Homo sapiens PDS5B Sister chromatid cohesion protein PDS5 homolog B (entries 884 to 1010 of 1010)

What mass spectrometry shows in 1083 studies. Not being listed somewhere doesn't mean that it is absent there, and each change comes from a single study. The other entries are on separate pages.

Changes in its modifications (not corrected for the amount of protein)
S1177 phosphorylation (Q9NTI5): differentiated human SGBS adipocytes at day 12 vs human SGBS preadipocytes | differentiated adipocytes (solvent) vs preadipocytes | 7.9x higher (n=4)
S1182 phosphorylation (Q9NTI5): human A549-ACE2 cells | SARS-CoV-2 infection (24 h) vs mock | 3.3x higher (n=3)
S1182 phosphorylation (Q9NTI5): human ACHN kidney cancer cells with RICTOR shRNA vs human ACHN kidney cancer cells with scrambled shRNA | RICTOR shRNA vs scrambled shRNA, both not irradiated | 3.2x lower (n=4)
S1182 phosphorylation (Q9NTI5): human NCI-H358 lung cancer cells | MRTX1257 (24 h) vs DMSO | 1.6x higher (n=4)
S1182 phosphorylation (Q9NTI5): human HCT116 cells | Salmonella infection (30 min) vs uninfected | 2.1x lower (n=3)
S1182 phosphorylation (Q9NTI5): human HCT116 cells | Salmonella infection (2 h) vs uninfected | 1.6x lower (n=3)
S1182 phosphorylation (Q9NTI5): human foreskin fibroblast HFF-1 cells | monkeypox virus infection (24 h) vs mock | 2.1x higher (n=5)
S1182 phosphorylation (Q9NTI5): human OE19 oesophageal adenocarcinoma cells | lapatinib (24 h) vs DMSO | 1.6x higher (n=3)
S1182 phosphorylation (Q9NTI5): differentiated human SGBS adipocytes at day 12 | 2 µM rosiglitazone vs solvent control | 2.6x lower (n=4)
S1182 phosphorylation (Q9NTI5): differentiated human SGBS adipocytes at day 12 vs human SGBS preadipocytes | differentiated adipocytes (solvent) vs preadipocytes | 13x higher (n=4)
S1182 phosphorylation (Q9NTI5): human U251 glioblastoma cells | 10 µM L41 (72 h) vs untreated | 2x higher (n=4)
S1190 phosphorylation (Q9NTI5): human OVCAR-8 ovarian cancer cells | brigatinib (2.5 µM, 24 h) vs untreated | 1.4x lower (n=3)
S1191 phosphorylation (Q9NTI5): human OVCAR-8 ovarian cancer cells | brigatinib (2.5 µM, 24 h) vs untreated | 1.4x lower (n=3)
S1204 phosphorylation (Q9NTI5): human OVCAR-8 ovarian cancer cells | brigatinib (2.5 µM, 24 h) vs untreated | 1.7x lower (n=3)
S1204 phosphorylation (Q9NTI5): human SW-480 colorectal adenocarcinoma cells | LB-100 (4 µM, 12 h) vs untreated | 1.6x higher (n=4)
S1257 phosphorylation (Q9NTI5): human cardiac myocytes (HCM) in culture | 10% serum (10 min) vs untreated | 2.4x higher (n=4)
S1257 phosphorylation (Q9NTI5): human DLD-1 cells | 10% serum (10 min) vs untreated | 2.2x higher (n=4)
S1257 phosphorylation (Q9NTI5): human HMEC-1 microvascular endothelial cells | calcium ionophore-derived EVs (30 min) vs PBS | 2.7x higher (n=3)
S1257 phosphorylation (Q9NTI5): human Jurkat T cells | activation for 15 min vs unstimulated | 1.8x higher (n=3)
S1257 phosphorylation (Q9NTI5): human Jurkat T cells | activation for 6 h vs unstimulated | 1.8x higher (n=3)
S1257 phosphorylation (Q9NTI5): human Jurkat T cells | activation for 18 h vs unstimulated | 1.7x higher (n=3)
S1257 phosphorylation (Q9NTI5): human MCF-7 breast cancer cells | FGF4 (1 h) vs untreated | 2.4x higher (n=3)
S1257 phosphorylation (Q9NTI5): human PANC-1 pancreatic carcinoma cells | vvDD-IL2 vaccinia virus infection vs mock | 1.6x higher (n=4)
S1257 phosphorylation (Q9NTI5): human RPE1 epithelial cells | DYRK1B-SFB overexpression (doxycycline, 36 h) vs DYRK1B control line | 1.3x lower (n=2)
S1257 phosphorylation (Q9NTI5): differentiated human SGBS adipocytes at day 12 vs human SGBS preadipocytes | differentiated adipocytes (solvent) vs preadipocytes | 5.9x higher (n=4)
S1257 phosphorylation (Q9NTI5): human skin-derived mast cells cultured from skin | SCF (8 min) vs untreated | 7.4x higher (n=3)
S1257 phosphorylation (Q9NTI5): human skin-derived mast cells cultured from skin | SCF (30 min) vs untreated | 6.6x higher (n=3)
S1257 phosphorylation (Q9NTI5): human skin-derived mast cells cultured from foreskin tissue | SCF (8 min) vs untreated | 7.4x higher (n=3)
S1257 phosphorylation (Q9NTI5): human skin-derived mast cells cultured from foreskin tissue | SCF (30 min) vs untreated | 6.6x higher (n=3)
S1257 phosphorylation (Q9NTI5): human T24 bladder cancer cells | hypoxia and glucose deprivation vs normoxia and glucose-replete | 3.1x lower (n=3)
S1257 phosphorylation (Q9NTI5): CMAS knockout THP-1 macrophages stimulated with LPS | lipid-tethered Siglec-9 glycopolypeptide vs vehicle, both with LPS for 5 min | 1.3x higher (n=3)
S1259 phosphorylation (Q9NTI5): human BL-2 Burkitt lymphoma cells | 30 min anti-IgM stimulation vs unstimulated, both with DMSO solvent | 1.4x higher (n=2)
S1259 phosphorylation (Q9NTI5): human NCI-H358 lung cancer cells | MRTX1257 (24 h) vs DMSO | 1.4x lower (n=4)
S1259 phosphorylation (Q9NTI5): human Jurkat T cells | activation for 6 h vs unstimulated | 2.1x higher (n=3)
S1259 phosphorylation (Q9NTI5): human OVCAR-8 ovarian cancer cells | brigatinib (2.5 µM, 24 h) vs untreated | 1.5x lower (n=3)
S1259 phosphorylation (Q9NTI5): human PANC-1 pancreatic carcinoma cells | vvDD-IL2 vaccinia virus infection vs mock | 1.5x higher (n=4)
S1259 phosphorylation (Q9NTI5): human RPE1 epithelial cells | DYRK1B-SFB overexpression (doxycycline, 36 h) vs DYRK1B control line | 1.7x higher (n=2)
S1259 phosphorylation (Q9NTI5): human pluripotent stem cells differentiating into cerebral organoids | 1 day vs 0 min of differentiation | 1.4x higher (n=4)
S1259 phosphorylation (Q9NTI5): human pluripotent stem cells differentiating into cerebral organoids | 8 days vs 0 min of differentiation | 1.4x higher (n=4)
S1259 phosphorylation (Q9NTI5): human SW837 colorectal cancer cells | MRTX1257 (24 h) vs DMSO | 1.5x lower (n=4)
S1283 phosphorylation (Q9NTI5): human HMEC-1 microvascular endothelial cells | calcium ionophore-derived EVs (30 min) vs PBS | 1.8x higher (n=3)
S1283 phosphorylation (Q9NTI5): human MM.1S multiple myeloma cells | z-VAD-FMK added to carfilzomib vs carfilzomib alone | 1.8x lower (n=3)
S1283 phosphorylation (Q9NTI5): human OE19 oesophageal adenocarcinoma cells | lapatinib (24 h) vs DMSO | 1.6x higher (n=3)
S1283 phosphorylation (Q9NTI5): human retinal pigment epithelial cells | okadaic acid vs untreated | 1.4x lower (n=3)
S1283 phosphorylation (Q9NTI5): human RPE-1 retinal pigment epithelial cells | DYRK1A(WT)-SFB overexpression vs parental | 2.2x lower (n=4)
S1283 phosphorylation (Q9NTI5): human RPE-1 retinal pigment epithelial cells | kinase-dead DYRK1A(K188R)-SFB vs wild-type DYRK1A-SFB overexpression | 2.1x higher (n=4)
S1283 phosphorylation (Q9NTI5): orthotopic xenograft tumours of human HPAF-II pancreatic cancer cells in NSG mice | ETC-159 (56 h) vs vehicle | 2.2x lower (n=5)
S1319 phosphorylation (Q9NTI5): human BL-2 Burkitt lymphoma cells | 30 min anti-IgM stimulation vs unstimulated, both with DMSO solvent | 2.6x lower (n=2)
S1319 phosphorylation (Q9NTI5): human retinal pigment epithelial cells | USP7 inhibitor (4 h) vs untreated | 1.5x lower (n=2)
S1319 phosphorylation (Q9NTI5): human retinal pigment epithelial cells | okadaic acid vs untreated | 1.9x higher (n=3)
S1319 phosphorylation (Q9NTI5): human SW-480 colorectal adenocarcinoma cells | LB-100 (4 µM, 12 h) vs untreated | 3.8x higher (n=4)
S1319 phosphorylation (Q9NTI5): human U251 glioblastoma cells | 10 µM ALGERNON (72 h) vs untreated | 2.3x higher (n=4)
S1334 phosphorylation (Q9NTI5): human RPE-1 retinal pigment epithelial cells | DYRK1A(WT)-SFB overexpression vs parental | 1.8x lower (n=4)
S1334 phosphorylation (Q9NTI5): human RPE-1 retinal pigment epithelial cells | kinase-dead DYRK1A(K188R)-SFB vs wild-type DYRK1A-SFB overexpression | 1.5x higher (n=4)
S1334 phosphorylation (Q9NTI5): human pluripotent stem cells differentiating into cerebral organoids | 4 days vs 0 min of differentiation | 1.3x higher (n=4)
S1334 phosphorylation (Q9NTI5): human pluripotent stem cells differentiating into cerebral organoids | 8 days vs 0 min of differentiation | 1.4x higher (n=4)
S1358 phosphorylation (Q9NTI5): human NCI-H358 lung cancer cells | MRTX1257 (24 h) vs DMSO | 1.7x higher (n=4)
S1358 phosphorylation (Q9NTI5): human retinal pigment epithelial cells | USP7 inhibitor (2 h) vs untreated | 1.6x lower (n=3)
S1358 phosphorylation (Q9NTI5): human retinal pigment epithelial cells | USP7 inhibitor (4 h) vs untreated | 1.8x lower (n=2)
S1358 phosphorylation (Q9NTI5): human retinal pigment epithelial cells | okadaic acid vs untreated | 2.3x lower (n=3)
S1358 phosphorylation (Q9NTI5): differentiated human SGBS adipocytes at day 12 | 2 µM rosiglitazone vs solvent control | 1.7x lower (n=4)
S1358 phosphorylation (Q9NTI5): differentiated human SGBS adipocytes at day 12 vs human SGBS preadipocytes | differentiated adipocytes (solvent) vs preadipocytes | 2.2x higher (n=4)
S1358 phosphorylation (Q9NTI5): human pluripotent stem cells differentiating into cerebral organoids | 4 days vs 0 min of differentiation | 1.5x higher (n=4)
S1358 phosphorylation (Q9NTI5): human pluripotent stem cells differentiating into cerebral organoids | 8 days vs 0 min of differentiation | 1.4x higher (n=4)
S1358 phosphorylation (Q9NTI5): human SW-480 colorectal adenocarcinoma cells | LB-100 (4 µM, 12 h) vs untreated | 1.9x lower (n=4)
S1358 phosphorylation (Q9NTI5): human SW837 colorectal cancer cells | MRTX1257 (24 h) vs DMSO | 1.5x higher (n=4)
S1358 phosphorylation (Q9NTI5): orthotopic xenograft tumours of human HPAF-II pancreatic cancer cells in NSG mice | ETC-159 (56 h) vs vehicle | 1.6x lower (n=5)
S1361 phosphorylation (Q9NTI5): human MIA PaCa-2 pancreatic cancer cells | MRTX1257 (24 h) vs DMSO | 1.3x higher (n=4)
S1361 phosphorylation (Q9NTI5): human PANC-1 pancreatic carcinoma cells | vvDD-IL2 vaccinia virus infection vs mock | 1.3x lower (n=4)
S1361 phosphorylation (Q9NTI5): human pluripotent stem cells differentiating into cerebral organoids | 4 days vs 0 min of differentiation | 1.9x higher (n=4)
S1361 phosphorylation (Q9NTI5): human pluripotent stem cells differentiating into cerebral organoids | 8 days vs 0 min of differentiation | 1.9x higher (n=4)
S1361 phosphorylation (Q9NTI5): human SU-DHL-4 cells | additional 10% serum (10 min) vs untreated | 2.5x higher (n=4)
S1369 phosphorylation (Q9NTI5): FACS-sorted erythroid cells from in vitro differentiation of human CD34+ hematopoietic stem and progenitor cells | orthochromatic stage vs polychromatophilic stage | 4.2x lower (n=4)
S1369 phosphorylation (Q9NTI5): human NCI-H358 lung cancer cells | MRTX1257 (24 h) vs DMSO | 1.6x lower (n=4)
S1369 phosphorylation (Q9NTI5): human OVCAR5 ovarian cancer cells | cisplatin for 24 h vs untreated, V5 control cells | 3.3x lower (n=4)
S1369 phosphorylation (Q9NTI5): human PANC-1 pancreatic carcinoma cells | vvDD-IL2 vaccinia virus infection vs mock | 1.4x lower (n=4)
S1379 phosphorylation (Q9NTI5): human SW-480 colorectal adenocarcinoma cells | LB-100 (4 µM, 12 h) vs untreated | 2.3x higher (n=4)
S1383 phosphorylation (Q9NTI5): human Jurkat T cells | activation for 18 h vs unstimulated | 7.9x lower (n=3)
S1383 phosphorylation (Q9NTI5): human retinal pigment epithelial cells | okadaic acid vs untreated | 1.4x lower (n=3)
S1383 phosphorylation (Q9NTI5): human RPE1 epithelial cells | DYRK1B-SFB overexpression (doxycycline, 36 h) vs DYRK1B control line | 3.3x lower (n=2)
S1383 phosphorylation (Q9NTI5): human skin-derived mast cells cultured from skin | SCF (8 min) vs untreated | 2x lower (n=3)
S1383 phosphorylation (Q9NTI5): human skin-derived mast cells cultured from skin | SCF (30 min) vs untreated | 2.4x lower (n=3)
S1383 phosphorylation (Q9NTI5): human skin-derived mast cells cultured from foreskin tissue | SCF (8 min) vs untreated | 2x lower (n=3)
S1383 phosphorylation (Q9NTI5): human skin-derived mast cells cultured from foreskin tissue | SCF (30 min) vs untreated | 2.4x lower (n=3)
T1121 phosphorylation (Q9NTI5): human BL-2 Burkitt lymphoma cells | 30 min anti-IgM stimulation vs unstimulated, both with DMSO solvent | 2.5x lower (n=2)
T1121 phosphorylation (Q9NTI5): human PANC-1 pancreatic carcinoma cells | vvDD-IL2 vaccinia virus infection vs mock | 2.5x lower (n=4)
T1121 phosphorylation (Q9NTI5): human pluripotent stem cells differentiating into cerebral organoids | 4 days vs 0 min of differentiation | 1.4x lower (n=4)
T1121 phosphorylation (Q9NTI5): human pluripotent stem cells differentiating into cerebral organoids | 8 days vs 0 min of differentiation | 1.5x lower (n=4)
T1188 phosphorylation (Q9NTI5): human PANC-1 pancreatic carcinoma cells | vvDD-IL2 vaccinia virus infection vs mock | 1.9x higher (n=4)
T1220 phosphorylation (Q9NTI5): human SW-480 colorectal adenocarcinoma cells | LB-100 (4 µM, 12 h) vs untreated | 2.5x higher (n=4)
T1220 phosphorylation (Q9NTI5): human SW837 colorectal cancer cells | MRTX1257 (72 h) vs DMSO | 1.5x higher (n=4)
T1223 phosphorylation (Q9NTI5): human pluripotent stem cells differentiating into cerebral organoids | 4 days vs 0 min of differentiation | 1.9x higher (n=4)
T1223 phosphorylation (Q9NTI5): human pluripotent stem cells differentiating into cerebral organoids | 8 days vs 0 min of differentiation | 1.9x higher (n=4)
T1255 phosphorylation (Q9NTI5): human BL-2 Burkitt lymphoma cells | 30 min anti-IgM stimulation vs unstimulated, both with DMSO solvent | 1.6x higher (n=2)
T1255 phosphorylation (Q9NTI5): human RPE1 epithelial cells | DYRK1B-SFB overexpression (doxycycline, 36 h) vs DYRK1B control line | 1.7x higher (n=2)
T1255 phosphorylation (Q9NTI5): human skin-derived mast cells cultured from skin | SCF (30 min) vs untreated | quantified only in SCF 30 min (n=3)
T1255 phosphorylation (Q9NTI5): human skin-derived mast cells cultured from foreskin tissue | SCF (30 min) vs untreated | quantified only in SCF 30 min (n=3)
T1301 phosphorylation (Q9NTI5): human BL-2 Burkitt lymphoma cells | 30 min anti-IgM stimulation vs unstimulated, both with DMSO solvent | 1.6x lower (n=2)
T1301 phosphorylation (Q9NTI5): human SW-480 colorectal adenocarcinoma cells | LB-100 (4 µM, 12 h) vs untreated | 2.9x higher (n=4)
T1367 phosphorylation (Q9NTI5): human pluripotent stem cells differentiating into cerebral organoids | 4 days vs 0 min of differentiation | 1.5x lower (n=4)
T1367 phosphorylation (Q9NTI5): human pluripotent stem cells differentiating into cerebral organoids | 8 days vs 0 min of differentiation | 1.6x lower (n=4)
T1370 phosphorylation (Q9NTI5): human 5637 bladder cancer cells | hypoxia and glucose deprivation vs normoxia and glucose-replete | 1.6x lower (n=3)
T1370 phosphorylation (Q9NTI5): human ACHN kidney cancer cells with scrambled shRNA | ionizing irradiation vs not irradiated, scrambled shRNA | 47x lower (n=4)
T1370 phosphorylation (Q9NTI5): human DLD-1 cells | 10% serum (10 min) vs untreated | 12x lower (n=4)
T1370 phosphorylation (Q9NTI5): FACS-sorted erythroid cells from in vitro differentiation of human CD34+ hematopoietic stem and progenitor cells | orthochromatic stage vs polychromatophilic stage | 7.4x lower (n=4)
T1370 phosphorylation (Q9NTI5): human OVCAR5 ovarian cancer cells | cisplatin for 24 h vs untreated, V5 control cells | 2.2x higher (n=4)
T1370 phosphorylation (Q9NTI5): human OVCAR5 ovarian cancer cells | cisplatin for 24 h vs untreated, V5-CT45 cells | 2.7x higher (n=4)
T1370 phosphorylation (Q9NTI5): human PANC-1 pancreatic carcinoma cells | vvDD-IL2 vaccinia virus infection vs mock | 1.3x lower (n=4)
T1370 phosphorylation (Q9NTI5): human retinal pigment epithelial cells | USP7 inhibitor (2 h) vs untreated | 1.6x lower (n=3)
T1370 phosphorylation (Q9NTI5): human retinal pigment epithelial cells | USP7 inhibitor (4 h) vs untreated | 1.8x lower (n=2)
T1370 phosphorylation (Q9NTI5): human retinal pigment epithelial cells | okadaic acid vs untreated | 2.2x lower (n=3)
T1370 phosphorylation (Q9NTI5): human RPE1 epithelial cells | DYRK1B-SFB overexpression (doxycycline, 36 h) vs DYRK1B control line | 1.6x lower (n=2)
T1370 phosphorylation (Q9NTI5): human RPE-1 retinal pigment epithelial cells | DYRK1A(WT)-SFB overexpression vs parental | 3x lower (n=4)
T1370 phosphorylation (Q9NTI5): human RPE-1 retinal pigment epithelial cells | kinase-dead DYRK1A(K188R)-SFB vs wild-type DYRK1A-SFB overexpression | 3x higher (n=4)
T1370 phosphorylation (Q9NTI5): human pluripotent stem cells differentiating into cerebral organoids | 8 days vs 0 min of differentiation | 1.5x lower (n=4)
T1370 phosphorylation (Q9NTI5): human SW-480 colorectal adenocarcinoma cells | LB-100 (4 µM, 12 h) vs untreated | 1.7x lower (n=4)
T1370 phosphorylation (Q9NTI5): orthotopic xenograft tumours of human HPAF-II pancreatic cancer cells in NSG mice | ETC-159 (56 h) vs vehicle | 3.1x lower (n=5)
T1381 phosphorylation (Q9NTI5): human 59M ovarian cancer cells | CT45 siRNA vs control siRNA, untreated | 3.5x higher (n=4)
T1381 phosphorylation (Q9NTI5): human foreskin fibroblast HFF-1 cells | monkeypox virus infection (12 h) vs mock | 1.9x lower (n=5)
T1381 phosphorylation (Q9NTI5): human Jurkat T cells | activation for 6 h vs unstimulated | 1.7x higher (n=3)
T1381 phosphorylation (Q9NTI5): human retinal pigment epithelial cells | okadaic acid vs untreated | 1.6x lower (n=3)
T1381 phosphorylation (Q9NTI5): human RPE-1 retinal pigment epithelial cells | DYRK1A(WT)-SFB overexpression vs parental | 2.2x lower (n=4)
T1381 phosphorylation (Q9NTI5): human RPE-1 retinal pigment epithelial cells | kinase-dead DYRK1A(K188R)-SFB vs wild-type DYRK1A-SFB overexpression | 2x higher (n=4)
Y1187 phosphorylation (Q9NTI5): human BL-2 Burkitt lymphoma cells | 30 min anti-IgM stimulation vs unstimulated, both with DMSO solvent | 1.8x higher (n=2)
Y1187 phosphorylation (Q9NTI5): human MCF7 breast cancer cells | long-term estrogen-deprived (LTED) cells in their own estrogen-free medium vs parental cells in normal medium | 11x higher (n=3)
Y1187 phosphorylation (Q9NTI5): human OVCAR-8 ovarian cancer cells | brigatinib (2.5 µM, 24 h) vs untreated | 1.8x lower (n=3)
Y1187 phosphorylation (Q9NTI5): human PANC-1 pancreatic carcinoma cells | vvDD-IL2 vaccinia virus infection vs mock | 1.8x higher (n=4)